== Protein content of human G-361 melanoma cells [1-215 of 8190] ==

G-361 is a human melanoma cell line, classed by its supplier as derived from a primary tumour. Cells were grown in DMEM with fetal bovine serum, harvested near confluence and lysed whole in urea for label-free data-independent acquisition mass spectrometry.

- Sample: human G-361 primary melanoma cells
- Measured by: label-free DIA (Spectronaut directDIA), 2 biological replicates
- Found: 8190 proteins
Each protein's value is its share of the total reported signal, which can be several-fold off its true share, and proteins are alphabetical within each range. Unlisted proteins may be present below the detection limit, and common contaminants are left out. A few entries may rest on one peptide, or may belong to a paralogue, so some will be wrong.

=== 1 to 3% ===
- ACTG1 (Actin, cytoplasmic 2)
- GAPDH (Glyceraldehyde-3-phosphate dehydrogenase)
- H2AC20/H2AC18 (Histone H2A type 2-C)
- H2BC12/H2BC12L/H2BC5/… (Histone H2B type 1-K)
- TUBA1B (Tubulin alpha-1B chain)
- TUBB4B (Tubulin beta-4B chain)

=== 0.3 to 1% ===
- ALDOA (Fructose-bisphosphate aldolase A)
- ANXA5 (Annexin A5)
- CFL1 (Cofilin-1)
- EEF1A1 (Elongation factor 1-alpha 1)
- ENO1 (Alpha-enolase)
- HNRNPA2B1 (Heterogeneous nuclear ribonucleoproteins A2/B1)
- HSP90AB1 (Heat shock protein HSP 90-beta)
- HSPA8 (Heat shock cognate 71 kDa protein)
- HSPB1 (Heat shock protein beta-1)
- HSPE1 (10 kDa heat shock protein, mitochondrial)
- LDHA (L-lactate dehydrogenase A chain)
- LDHB (L-lactate dehydrogenase B chain)
- LGALS1 (Galectin-1)
- MDH2 (Malate dehydrogenase, mitochondrial)
- NPM1 (Nucleophosmin)
- PGK1 (Phosphoglycerate kinase 1)
- PKM (Pyruvate kinase PKM)
- PPIA (Peptidyl-prolyl cis-trans isomerase A)
- S100A11 (Protein S100-A11)
- TKT (Transketolase)
- TUBB (Tubulin beta chain)
- VIM (Vimentin)
- YWHAB (14-3-3 protein beta/alpha)
- YWHAZ (14-3-3 protein zeta/delta)

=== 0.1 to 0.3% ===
- ACTB (Actin, cytoplasmic 1)
- ACTN1 (Alpha-actinin-1)
- ACTN2 (Alpha-actinin-2)
- ANP32A (Acidic leucine-rich nuclear phosphoprotein 32 family member A)
- ANXA2 (Annexin A2)
- ARF4 (ADP-ribosylation factor 4)
- ARHGDIA (Rho GDP-dissociation inhibitor 1)
- ATOX1 (Copper transport protein ATOX1)
- ATP5F1A (ATP synthase F(1) complex subunit alpha, mitochondrial)
- ATP5F1B (ATP synthase F(1) complex subunit beta, mitochondrial)
- CALM1/CALM2/CALM3 (Calmodulin-1)
- CALR (Calreticulin)
- CALU (Calumenin)
- CLIC1 (Chloride intracellular channel protein 1)
- CNDP2 (Cytosolic non-specific dipeptidase)
- COX6B1 (Cytochrome c oxidase subunit 6B1)
- CSTB (Cystatin-B)
- CTSD (Cathepsin D)
- DDX17 (Probable ATP-dependent RNA helicase DDX17)
- DES (Desmin)
- EEF1G (Elongation factor 1-gamma)
- EEF2 (Elongation factor 2)
- EIF4A1 (Eukaryotic initiation factor 4A-I)
- EIF4G3 (Eukaryotic translation initiation factor 4 gamma 3)
- FABP5 (Fatty acid-binding protein 5)
- FUCA2 (Plasma alpha-L-fucosidase)
- GSN (Gelsolin)
- GSTO1 (Glutathione S-transferase omega-1)
- H1-3 (Histone H1.3)
- H3-3A (Histone H3.3)
- H4C1 (Histone H4)
- HADHA (Trifunctional enzyme subunit alpha, mitochondrial)
- HADHB (Trifunctional enzyme subunit beta, mitochondrial)
- HNRNPA1 (Heterogeneous nuclear ribonucleoprotein A1)
- HNRNPA3 (Heterogeneous nuclear ribonucleoprotein A3)
- HNRNPC (Heterogeneous nuclear ribonucleoproteins C1/C2)
- HNRNPH1 (Heterogeneous nuclear ribonucleoprotein H)
- HNRNPK (Heterogeneous nuclear ribonucleoprotein K)
- HNRNPM (Heterogeneous nuclear ribonucleoprotein M)
- HNRNPU (Heterogeneous nuclear ribonucleoprotein U)
- HSP90AA1 (Heat shock protein HSP 90-alpha)
- HSP90AB3P (Putative heat shock protein HSP 90-beta-3)
- HSP90B1 (Endoplasmin)
- HSPA1A/HSPA1B (Heat shock 70 kDa protein 1A)
- HSPA5 (Endoplasmic reticulum chaperone BiP)
- HSPA9 (Stress-70 protein, mitochondrial)
- HSPD1 (60 kDa heat shock protein, mitochondrial)
- IDH2 (Isocitrate dehydrogenase [NADP], mitochondrial)
- KPNB1 (Importin subunit beta-1)
- LGALS3 (Galectin-3)
- LMNA (Prelamin-A/C)
- LMNB2 (Lamin-B2)
- MDH1 (Malate dehydrogenase, cytoplasmic)
- MIF (Macrophage migration inhibitory factor)
- NCL (Nucleolin)
- NME2 (Nucleoside diphosphate kinase B)
- NONO (Non-POU domain-containing octamer-binding protein)
- P4HB (Protein disulfide-isomerase)
- PARK7 (Parkinson disease protein 7)
- PCBP1 (Poly(rC)-binding protein 1)
- PCBP2 (Poly(rC)-binding protein 2)
- PDIA3 (Protein disulfide-isomerase A3)
- PEBP1 (Phosphatidylethanolamine-binding protein 1)
- PFN1 (Profilin-1)
- PMEL (Melanocyte protein PMEL)
- PPIB (Peptidyl-prolyl cis-trans isomerase B)
- PRDX1 (Peroxiredoxin-1)
- PRDX5 (Peroxiredoxin-5, mitochondrial)
- PRDX6 (Peroxiredoxin-6)
- PSAP (Prosaposin)
- PTMA (Prothymosin alpha)
- RACK1 (Small ribosomal subunit protein RACK1)
- RAN (GTP-binding nuclear protein Ran)
- RDX (Radixin)
- RPL11 (Large ribosomal subunit protein uL5)
- RPL13 (Large ribosomal subunit protein eL13)
- RPL13A (Large ribosomal subunit protein uL13)
- RPL18 (Large ribosomal subunit protein eL18)
- RPL18A (Large ribosomal subunit protein eL20)
- RPL19 (Large ribosomal subunit protein eL19)
- RPL23A (Large ribosomal subunit protein uL23)
- RPL27A (Large ribosomal subunit protein uL15)
- RPL30 (Large ribosomal subunit protein eL30)
- RPL31 (Large ribosomal subunit protein eL31)
- RPL35 (Large ribosomal subunit protein uL29)
- RPL4 (Large ribosomal subunit protein uL4)
- RPL6 (Large ribosomal subunit protein eL6)
- RPL7A (Large ribosomal subunit protein eL8)
- RPL8 (Large ribosomal subunit protein uL2)
- RPLP0 (Large ribosomal subunit protein uL10)
- RPLP1 (Large ribosomal subunit protein P1)
- RPLP2 (Large ribosomal subunit protein P2)
- RPS10 (Small ribosomal subunit protein eS10)
- RPS12 (Small ribosomal subunit protein eS12)
- RPS13 (Small ribosomal subunit protein uS15)
- RPS18 (Small ribosomal subunit protein uS13)
- RPS25 (Small ribosomal subunit protein eS25)
- RPS27A (Ubiquitin-ribosomal protein eS31 fusion protein)
- RPS4Y1 (Small ribosomal subunit protein eS4, Y isoform 1)
- RPS6 (Small ribosomal subunit protein eS6)
- RPS7 (Small ribosomal subunit protein eS7)
- RPS8 (Small ribosomal subunit protein eS8)
- RPSA (Small ribosomal subunit protein uS2)
- S100A6 (Protein S100-A6)
- SET (Protein SET)
- SFPQ (Splicing factor, proline- and glutamine-rich)
- SH3BGRL3 (SH3 domain-binding glutamic acid-rich-like protein 3)
- SH3RF1 (E3 ubiquitin-protein ligase SH3RF1)
- SLAMF1 (Signaling lymphocytic activation molecule)
- SLC25A5 (ADP/ATP translocase 2)
- SLC3A2 (Amino acid transporter heavy chain SLC3A2)
- SND1 (Staphylococcal nuclease domain-containing protein 1)
- SRSF1 (Serine/arginine-rich splicing factor 1)
- SRSF3 (Serine/arginine-rich splicing factor 3)
- TALDO1 (Transaldolase)
- TMSB10 (Thymosin beta-10)
- TPI1 (Triosephosphate isomerase)
- TPM3 (Tropomyosin alpha-3 chain)
- TPM4 (Tropomyosin alpha-4 chain)
- TUBA3C/TUBA3D (Tubulin alpha-3C chain)
- TUBB2A (Tubulin beta-2A chain)
- TUBB6 (Tubulin beta-6 chain)
- TXN (Thioredoxin)
- UBA1 (Ubiquitin-like modifier-activating enzyme 1)
- VAT1 (Synaptic vesicle membrane protein VAT-1 homolog)
- XRCC6 (X-ray repair cross-complementing protein 6)
- YWHAE (14-3-3 protein epsilon)
- YWHAG (14-3-3 protein gamma)

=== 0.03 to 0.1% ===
- ACO2 (Aconitate hydratase, mitochondrial)
- AHCY (Adenosylhomocysteinase)
- AK2 (Adenylate kinase 2, mitochondrial)
- ARF1 (ADP-ribosylation factor 1)
- ATP1A1 (Sodium/potassium-transporting ATPase subunit alpha-1)
- CBR1 (Carbonyl reductase [NADPH] 1)
- CCT3 (T-complex protein 1 subunit gamma)
- CLTC (Clathrin heavy chain 1)
- DDT (D-dopachrome decarboxylase)
- DDX39B (Spliceosome RNA helicase DDX39B)
- DHX9 (ATP-dependent RNA helicase A)
- EEF1B2 (Elongation factor 1-beta)
- EFTUD2 (116 kDa U5 small nuclear ribonucleoprotein component)
- EIF4H (Eukaryotic translation initiation factor 4H)
- EIF5A (Eukaryotic translation initiation factor 5A-1)
- FLNA (Filamin-A)
- GDI2 (Rab GDP dissociation inhibitor beta)
- GFPT2 (Glutamine--fructose-6-phosphate aminotransferase [isomerizing] 2)
- GPI (Glucose-6-phosphate isomerase)
- HNRNPD (Heterogeneous nuclear ribonucleoprotein D0)
- HNRNPDL (Heterogeneous nuclear ribonucleoprotein D-like)
- HSPA4 (Heat shock 70 kDa protein 4)
- IDH1 (Isocitrate dehydrogenase [NADP] cytoplasmic)
- KHSRP (Far upstream element-binding protein 2)
- KIF5B (Kinesin-1 heavy chain)
- NANS (N-acetylneuraminate-9-phosphate synthase)
- NQO1 (NAD(P)H dehydrogenase [quinone] 1)
- PGAM1 (Phosphoglycerate mutase 1)
- PHB1 (Prohibitin 1)
- PLIN3 (Perilipin-3)
- PRDX2 (Peroxiredoxin-2)
- PTBP1 (Polypyrimidine tract-binding protein 1)
- RAB7A (Ras-related protein Rab-7a)
- RAC1 (Ras-related C3 botulinum toxin substrate 1)
- RNH1 (Ribonuclease inhibitor)
- RPL12 (Large ribosomal subunit protein uL11)
- RPL15 (Large ribosomal subunit protein eL15)
- RPL22 (Large ribosomal subunit protein eL22)
- RPL27 (Large ribosomal subunit protein eL27)
- RPL3 (Large ribosomal subunit protein uL3)
- RPL35A (Large ribosomal subunit protein eL33)
- RPL36 (Large ribosomal subunit protein eL36)
- RPL7 (Large ribosomal subunit protein uL30)
- RPL9 (Large ribosomal subunit protein uL6)
- RPS19 (Small ribosomal subunit protein eS19)
- RPS2 (Small ribosomal subunit protein uS5)
- RPS20 (Small ribosomal subunit protein uS10)
- RPS3 (Small ribosomal subunit protein uS3)
- RPS3A (Small ribosomal subunit protein eS1)
- SRSF2 (Serine/arginine-rich splicing factor 2)
- SSBP1 (Single-stranded DNA-binding protein, mitochondrial)
- STIP1 (Stress-induced-phosphoprotein 1)
- TRIM28 (Transcription intermediary factor 1-beta)
- TUBAL3 (Tubulin alpha chain-like 3)
- UBE2L3 (Ubiquitin-conjugating enzyme E2 L3)
- VDAC1 (Non-selective voltage-gated ion channel VDAC1)
- XRCC5 (X-ray repair cross-complementing protein 5)

The top of the list is dominated by cytoskeletal proteins, histones, glycolytic enzymes and chaperones. The small heat shock protein HSPB1 and galectins 1 and 3 also rank among the most abundant proteins.